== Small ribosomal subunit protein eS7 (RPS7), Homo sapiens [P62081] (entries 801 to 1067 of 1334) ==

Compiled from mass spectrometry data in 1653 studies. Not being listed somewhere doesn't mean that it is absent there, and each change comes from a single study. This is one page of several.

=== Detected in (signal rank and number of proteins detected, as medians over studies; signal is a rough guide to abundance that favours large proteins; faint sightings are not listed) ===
synovial membrane [#1200 of 7000 (1 study)]
chorionic villi [#500 of 1100 (2 studies, 460 to 530)]
CA1 region of hippocampus [#1100 of 5300 (1 study)]
iPSC-derived neural cells [#1400 of 8300 (1 study)]
SUIT-2.028 cells [#620 of 1700 (1 study)]
meningioma [#490 of 1100 (3 studies, 170 to 720)]
nasal mucosa [#740 of 2400 (2 studies, 340 to 1100)]
blood [#880 of 3400 (1 study)]
right atrial appendage [#960 of 3900 (1 study)]
dental pulp [#460 of 870 (1 study)]
BeWo b30 cells [#990 of 4000 (1 study)]
skeletal muscle [#730 of 2200 (15 studies, middle half 550 to 950)]
terminal ileum [#620 of 1500 (1 study)]
gastric tumor stroma [#620 of 1500 (1 study)]
anus [#800 of 2600 (1 study)]
adipose tissue mast cells [#870 of 3000 (1 study)]
iPSC-derived retinal pigment epithelium [#1400 of 7600 (1 study)]
SCC13 cells [#1100 of 4400 (1 study)]
cartilage [#400 of 620 (1 study)]
colon submucosa/wall [#880 of 3000 (1 study)]
skin mast cells [#890 of 2900 (1 study)]
blood neutrophils [#1000 of 3800 (9 studies, middle half 820 to 1200)]
abdominal aorta [#410 of 600 (1 study)]
kidney [#870 of 2700 (10 studies, middle half 540 to 1000)]
tumor interstitial fluid [#790 of 2200 (1 study)]
amygdala [#690 of 1700 (1 study)]
decidua [#730 of 1900 (1 study)]
saliva (microbial community with Homo sapiens) [#560 of 1100 (1 study)]
frontal cortex [#1000 of 3500 (6 studies, 530 to 2000)]
sural nerve [#510 of 920 (1 study)]
bronchoalveolar lavage fluid [#970 of 3300 (2 studies, 620 to 1300)]
mitral valve [#930 of 3000 (1 study)]
type 2 skeletal muscle fibers [#740 of 1900 (1 study)]
ocular surface [#690 of 1600 (1 study)]
cerebellum [#1100 of 3700 (5 studies, 460 to 1900)]
left ventricle myocardium [#750 of 1800 (2 studies, 420 to 1100)]
oocytes [#780 of 1900 (1 study)]
skeletal muscle fibers [#830 of 2200 (5 studies, 570 to 1000)]
sperm [#1200 of 4500 (6 studies, 840 to 2100)]
aortic valve [#1100 of 3800 (1 study)]
medulla oblongata [#970 of 2900 (1 study)]
urothelial tumor cells [#1100 of 3700 (1 study)]
uterine fluid [#890 of 2400 (1 study)]
type 1 skeletal muscle fibers [#790 of 1900 (1 study)]
JJN-3 cells [#1700 of 8400 (1 study)]
seminal vesicle [#790 of 1800 (1 study)]
TEX cells [#1500 of 6800 (1 study)]
NCI-H929 cells [#1700 of 8500 (1 study)]
iris [#990 of 2800 (1 study)]
occipital cortex [#1200 of 3800 (1 study)]
honeycomb cyst airway [#1100 of 3500 (1 study)]
macrophages [#1200 of 3600 (2 studies, 390 to 1900)]
low-grade serous ovarian cancer cells [#1200 of 3400 (1 study)]
kidney tubulointerstitium [#1700 of 6800 (1 study)]
B cells [#1100 of 2900 (3 studies, 120 to 1100)]
retinal pigment epithelium [#1700 of 7100 (1 study)]
infrarenal aorta [#980 of 2300 (1 study)]
tear fluid and conjunctival cells [#680 of 1100 (1 study)]
upper respiratory tract swabs (Homo sapiens with Severe acute respiratory syndrome coronavirus 2) [#730 of 1200 (1 study)]
epiretinal membrane [#720 of 1200 (1 study)]
LM2 cells [#1800 of 7400 (1 study)]
testis [#1300 of 3900 (2 studies, 610 to 2000)]
mammary epithelial and breast cancer cell lines [#1400 of 4300 (1 study)]
hippocampus [#1400 of 4200 (3 studies, 1300 to 1800)]
temporal cortex [#1500 of 4800 (2 studies, 1100 to 1900)]
saliva [#750 of 1200 (1 study)]
fibroblasts (Homo sapiens with Murine respirovirus) [#1900 of 7300 (1 study)]
substantia nigra [#1500 of 4800 (3 studies, 900 to 2000)]
naive pluripotent stem cells [#1500 of 4300 (1 study)]
entorhinal cortex [#1600 of 4800 (1 study)]
temporal lobe [#1400 of 3800 (1 study)]
urine [#1100 of 2100 (2 studies, 860 to 1300)]
dorsolateral prefrontal cortex [#1300 of 2800 (1 study)]
Hs68 cells [#800 of 1200 (1 study)]
LX-2 cells [#2200 of 7300 (2 studies, 330 to 4000)]
pancreatic tumor stroma [#1100 of 1900 (1 study)]
HBLAK cells [#1300 of 2400 (1 study)]
premotor cortex [#1600 of 3700 (1 study)]
appendix [#1200 of 2000 (1 study)]
outer annulus fibrosus [#1000 of 1500 (1 study)]
white matter [#1400 of 2600 (5 studies, 540 to 2300)]
trigeminal ganglion [#1400 of 2300 (1 study)]
surgical drain fluid [#1200 of 1700 (1 study)]
soleus muscle [#2000 of 4700 (2 studies, 610 to 3400)]
K029A cells [#2600 of 6600 (1 study)]
OCI-Ly1 cells [#2900 of 7900 (1 study)]
meibomian gland carcinoma cells [#2000 of 3800 (1 study)]
right ventricle myocardium [#1700 of 2600 (1 study)]
perirhinal cortex [#2400 of 4900 (1 study)]
parietal cortex [#2500 of 3700 (1 study)]
kidney tubules [#3100 of 5000 (1 study)]
cervical squamous cell carcinoma cells [#3800 of 6300 (1 study)]

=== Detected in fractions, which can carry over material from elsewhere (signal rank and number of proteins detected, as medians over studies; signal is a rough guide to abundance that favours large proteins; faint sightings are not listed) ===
iPSC-derived cardiac fibroblast matrix, decellularized extracellular matrix [#15 of 5700 (1 study)]
U2OS cells, microtubule-enriched residue [#21 of 2800 (1 study)]
HEK293 cells, Sarkosyl-soluble fraction [#24 of 3300 (1 study)]
UM-UC-3 cells, extracellular matrix [#14 of 650 (1 study)]
umbilical vein endothelial cells, mitochondria (Homo sapiens with Acinetobacter baumannii) [#29 of 2600 (1 study)]
engineered vascular tissue, ECM-enriched extract (guanidine) [#59 of 7800 (1 study)]
HEK293F cells, sucrose cushion pellet [#30 of 2000 (1 study)]
T24 cells, extracellular matrix [#20 of 880 (1 study)]
HPDE6-C7 cells, cell-derived extracellular matrix [#17 of 570 (1 study)]
HEK293F cells, cytoplasm [#61 of 5700 (1 study)]
melanoma cells, 40S ribosomal subunits [#18 of 460 (1 study)]
HEK293 cells, polysome fractions 11-20 [#46 of 2300 (1 study)]
K562 cells, lysosomes [#62 of 3700 (1 study)]
HEK293 cells, polysome fractions 9-10 [#57 of 2900 (1 study)]
dermal fibroblasts, extracellular matrix [#40 of 1400 (1 study)]
IMR-90 cells, insoluble fraction [#95 of 7300 (1 study)]
HEK293F cells, cytosol [#62 of 2900 (1 study)]
HEK293F cells, microsomes [#69 of 3500 (1 study)]
endothelial cells, extracellular vesicles [#39 of 1100 (1 study)]
SW1353 cells, ribosomes [#23 of 360 (1 study)]
BEAS-2B cells, cytoplasm [#76 of 3800 (1 study)]
melanoma cells, 80S monosomes [#20 of 250 (1 study)]
NGP cells, plasma membrane [#95 of 5500 (1 study)]
THP-1 cells, culture medium [#58 of 2000 (1 study)]
Expi293F cells, ribosomes [#27 of 410 (1 study)]
HEK293 cells, cytosol [#66 of 2200 (2 studies, 37 to 95)]
HT-1197 cells, amyloid fraction [#55 of 1500 (1 study)]
foreskin fibroblasts, cytoplasm [#110 of 5900 (1 study)]
fetal cortex cerebroids, soluble ECM fraction [#80 of 2800 (1 study)]
Huh7 cells, polysomes (Homo sapiens with Dengue virus) [#45 of 880 (1 study)]
NCCIT cells, membranes [#92 of 3400 (1 study)]
umbilical vein endothelial cells, mitochondria [#92 of 2900 (1 study)]
Huh7 cells, polysomes (Homo sapiens with Zika virus) [#54 of 960 (1 study)]
HEK293 cells, nucleoplasm [#110 of 3700 (2 studies, 72 to 140)]
Huh7 cells, polysomes (Homo sapiens with Poliovirus) [#56 of 990 (1 study)]
melanoma cells, 60S ribosomal subunits [#25 of 200 (1 study)]
A549 cells, nucleus [#70 of 1500 (1 study)]
virions (Zaire ebolavirus with Homo sapiens) [#110 of 3300 (1 study)]
Huh7 cells, polysomes [#59 of 990 (1 study)]
MM.1S cells, cell surface [#100 of 2900 (1 study)]
NB-EBC1 cells, plasma membrane [#140 of 5000 (1 study)]
BEAS-2B cells, nucleus [#120 of 3600 (1 study)]
MDA-MB-231 cells, nucleus [#140 of 4600 (1 study)]
KOPN-8 cells, cell surface [#100 of 2100 (1 study)]
RT4 cells, amyloid fraction [#78 of 1300 (1 study)]
mammary epithelial cells, ribosomes [#65 of 880 (1 study)]
K562 cells, lysosomal insoluble fraction [#130 of 3600 (1 study)]
brain microvascular endothelial cells, culture medium [#91 of 1700 (1 study)]
apoptotic bodies, extracellular vesicles [#110 of 2200 (1 study)]
AC16 cells, extracellular vesicles [#100 of 2000 (1 study)]
rhabdomyosarcoma cells, membranes [#160 of 4500 (1 study)]
J82 cells, extracellular matrix [#49 of 430 (1 study)]
naive pluripotent stem cells, chromatin [#180 of 5600 (1 study)]
engineered vascular tissue, soluble extract [#220 of 8100 (1 study)]
HEK293T cells, microsomes [#200 of 6400 (1 study)]
iPSC-derived astrocytes, extracellular vesicles (Homo sapiens with JC polyomavirus) [#160 of 3600 (1 study)]
BLaER1 cells, chromatin [#190 of 4800 (1 study)]
liver, microsomes [#170 of 3800 (1 study)]
fibroblasts, organelles [#230 of 6700 (1 study)]
SH-SY5Y cells, extracellular neuromelanin-like granules [#120 of 1900 (1 study)]
MDA-MB-231 cells, cytosol [#180 of 4200 (1 study)]
HAP1 cells, mitochondria [#150 of 2700 (1 study)]
HUVEC, extracellular matrix deposit [#120 of 1700 (1 study)]
IMR-5 cells, plasma membrane [#200 of 4500 (1 study)]
induced pluripotent stem cells, mitochondria-enriched membranes [#170 of 3300 (1 study)]
HEK293T cells, FUS droplets [#150 of 2400 (1 study)]
NLF cells, plasma membrane [#200 of 4300 (1 study)]
fibroblasts, organelles (Homo sapiens with Murine respirovirus) [#250 of 6700 (1 study)]
fibroblasts, ribosomes [#62 of 400 (1 study)]
U2OS cells, mitochondrial membranes [#190 of 3600 (1 study)]
U2OS cells, chromatin [#210 of 4400 (2 studies, 170 to 240)]
SK-BR-3 cells, membranes [#160 of 2500 (1 study)]
podocytes, integrin adhesion complexes [#56 of 320 (1 study)]
NCI-H358 cells in decellularized lung scaffold, extracellular matrix extract (Homo sapiens with Rattus norvegicus) [#170 of 3000 (1 study)]
16HBE14o- cells, extracellular vesicles [#93 of 830 (1 study)]
SK-N-AS cells, plasma membrane [#220 of 4400 (1 study)]
HEK293 cells, nucleus [#120 of 1200 (1 study)]
BV-173 cells, cell surface [#170 of 2500 (1 study)]
BEL-1 cells, cell surface [#170 of 2300 (1 study)]
KE-37 cells, centrosomes [#190 of 3000 (1 study)]
SK-N-BE(2)-C cells, plasma membrane [#240 of 4900 (1 study)]
AMO-1 cells, cell surface [#180 of 2600 (3 studies, 62 to 200)]
MCF-7 cells, extracellular vesicles [#170 of 2400 (2 studies)]
MRC-5 cells, membranes [#190 of 2800 (1 study)]
HEK293F cells, nucleus [#260 of 5100 (1 study)]
U2OS cells, nucleus [#170 of 2300 (2 studies, 99 to 250)]
NBL-S cells, plasma membrane [#260 of 4800 (1 study)]
16HBE14o- cells, microvesicles [#230 of 3800 (1 study)]
HL-60 cells, nucleus [#160 of 1900 (1 study)]
Jurkat cells, nucleus [#170 of 1900 (1 study)]
RPE-1 cells, cell-derived extracellular matrix [#140 of 1200 (1 study)]
foreskin fibroblasts, nucleus [#260 of 4500 (1 study)]
MDA-MB-231 cells, membranes [#260 of 4300 (1 study)]
iPSC-derived astrocytes, extracellular vesicles [#240 of 3600 (1 study)]
Kelly cells, plasma membrane [#230 of 3400 (1 study)]
C-33 A cells, cytoplasm [#190 of 2300 (1 study)]
breast cancer bone metastatic cells, Dact1 condensates [#130 of 1100 (1 study)]
HIPEC cells, extracellular vesicles (Homo sapiens with Human betaherpesvirus 5) [#200 of 2300 (1 study)]
myoblasts, membranes [#230 of 3000 (1 study)]
L363 cells, cell surface [#230 of 3000 (1 study)]
HEK293 cells, chromatin [#280 of 4500 (1 study)]
ARH-77 cells, cell surface [#210 of 2500 (1 study)]
SH-SY5Y cells, plasma membrane [#290 of 4600 (1 study)]
PNT2 cells, membranes [#240 of 3000 (1 study)]
fibroblasts, mitochondria-enriched membranes [#240 of 3100 (1 study)]
vascular smooth muscle cells, extracellular vesicles [#210 of 2300 (2 studies, 120 to 310)]
kidney organoids, extracellular matrix [#270 of 3500 (1 study)]
MDS-L cells, nucleus [#230 of 2400 (1 study)]
KG-1a cells, SMA-resistant membranes [#250 of 2700 (1 study)]
HEK293T cells, SDS-insoluble fraction [#82 of 280 (1 study)]
substantia nigra, neuromelanin granules [#210 of 1800 (1 study)]
LoVo cells, extracellular vesicles [#220 of 2000 (1 study)]
HepG2 cells, mitochondria [#210 of 1700 (1 study)]
HIPEC cells, extracellular vesicles [#240 of 2200 (1 study)]
pancreatic stellate cells, culture medium [#240 of 2100 (1 study)]
HEK293 cells, exported nanoparticle-condensate complexes [#270 of 2500 (1 study)]
trophectoderm stem cells, nanovesicles [#250 of 2100 (1 study)]
RPMI 8226 cells, cell surface [#290 of 2900 (2 studies, 250 to 340)]
16HBE14o- cells, microvesicles (Homo sapiens with Mycobacteroides abscessus) [#370 of 4500 (1 study)]
kidney organoids, cellular fraction [#360 of 4100 (1 study)]
NCI-H358 tumoroids, extracellular matrix extract [#280 of 2500 (1 study)]
THP-1 macrophages, lipid droplets [#220 of 1600 (1 study)]
HCT116 cells, membranes [#320 of 3100 (2 studies, 180 to 470)]
cerebral cortex, microvessels [#460 of 6100 (1 study)]
appendix, lysosome-enriched fraction [#280 of 2100 (1 study)]
SH-SY5Y cells, cell surface [#290 of 2300 (1 study)]
Jurkat cells, extracellular vesicles [#390 of 4100 (2 studies, 250 to 540)]
H1299 cells, nuclear inclusions [#360 of 3300 (1 study)]
MT-2 cells, culture medium (Homo sapiens with human T-lymphotropic virus 1) [#180 of 830 (1 study)]
HEK293T cells, mitochondria [#340 of 2800 (3 studies, 160 to 480)]
EBV B lymphoblastoid cells, cell surface [#340 of 2700 (1 study)]
SEM cells, cell surface [#320 of 2400 (1 study)]
liver, low-speed pellet [#400 of 3600 (1 study)]
MIA PaCa-2 cells, membranes [#320 of 2300 (1 study)]
HL-60 cells, SMA-resistant membranes [#250 of 1400 (1 study)]
HCT116 cells, mitochondria [#350 of 2700 (1 study)]
glioblastoma cells, mitochondria-associated membranes [#580 of 7500 (1 study)]
myeloma plasma cells, cell surface [#300 of 2000 (1 study)]
KU812 cells, RNA-binding proteome [#250 of 1400 (1 study)]
adipocytes, extracellular vesicles [#200 of 920 (1 study)]
U2OS cells, mitochondria-enriched membranes [#420 of 3900 (1 study)]
IMR-90 cells, lysosomes [#250 of 1300 (1 study)]
MOLM-14 cells, extracellular vesicles [#370 of 2800 (1 study)]
BJ fibroblasts, protein aggregates [#270 of 1500 (1 study)]
C91/PL cells, virions (Homo sapiens with Human T-lymphotropic virus 1) [#330 of 2100 (1 study)]
iPSC-derived cortical neurons, insoluble fraction [#410 of 3200 (1 study)]
K562 cells, NP-40-soluble fraction [#530 of 5400 (1 study)]
HT-29 cells, extracellular vesicles [#350 of 2300 (1 study)]
TOM-1 cells, cell surface [#350 of 2300 (1 study)]
monocyte-derived macrophages, cell surface [#220 of 890 (1 study)]
Jurkat cells, SMA-resistant membranes [#290 of 1500 (1 study)]
HEK293T cells, extracellular vesicles [#360 of 2300 (4 studies, 290 to 390)]
DOK cells, migrasomes [#360 of 2300 (1 study)]
trophectoderm stem cells, cell surface [#240 of 1000 (1 study)]
Caco-2 cells, culture medium [#340 of 2000 (1 study)]
circulating angiogenic cells, culture medium [#260 of 1100 (1 study)]
SK-OV-3 cells, extracellular vesicles [#260 of 1200 (1 study)]
induced pluripotent stem cells, culture medium [#310 of 1600 (1 study)]
MEG-01 cells, secretome [#380 of 2300 (1 study)]
lung, insoluble fraction [#290 of 1400 (1 study)]
HEK293 cells, soluble fraction [#510 of 4300 (1 study)]
LN-308 cells, culture medium [#260 of 1100 (1 study)]
HCT116 cells, culture medium [#380 of 2400 (1 study)]
HCT116 cells, nucleus [#440 of 3100 (4 studies, 240 to 710)]
coronary artery endothelial cells, nucleus [#270 of 1200 (1 study)]
HEK293T cells, culture medium [#310 of 1600 (1 study)]
HCT116 cells, cytoplasm [#430 of 3000 (2 studies, 120 to 750)]
pancreatic ductal adenocarcinoma cells, secretome [#460 of 3100 (1 study)]
REH cells, nucleus [#310 of 1400 (1 study)]
virions (Human betaherpesvirus 5 with Homo sapiens) [#400 of 2300 (2 studies, 370 to 420)]
HD-MB03 cells, nucleus [#380 of 2200 (1 study)]
HEK293 cells, mitochondria [#440 of 2800 (6 studies, 160 to 930)]
K562 cells, extracellular vesicles [#350 of 1700 (2 studies, 330 to 370)]
Expi293F cells, extracellular vesicles [#450 of 2900 (1 study)]
K562 cells, mitochondria [#480 of 3100 (1 study)]